Gallus gallus SUGT1 – Uncharacterized protein [F1NAS0]

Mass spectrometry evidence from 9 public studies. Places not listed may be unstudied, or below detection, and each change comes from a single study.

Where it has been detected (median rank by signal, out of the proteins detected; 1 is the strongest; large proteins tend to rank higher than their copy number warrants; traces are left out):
bursa of Fabricius (Gallus gallus with Reticuloendotheliosis virus): rank 950 of 5600 (1 study)
DT40 cells: rank 1100 of 5100 (2 studies, 900 to 1400)
chondrogenic micromass culture: rank 1200 of 5900 (1 study)
brain: rank 1700 of 6300 (1 study)
liver: rank 1700 of 5300 (1 study)
embryonic fibroblasts: rank 1400 of 2300 (1 study)
midbrain: rank 2400 of 5800 (1 study)

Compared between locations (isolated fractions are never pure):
migrasomes (collagen) vs cell body, in Gallus gallus embryo cells: 1.5× lower (n=3)
migrasomes (trypsin) vs cell body, in Gallus gallus embryo cells: 1.6× lower (n=2)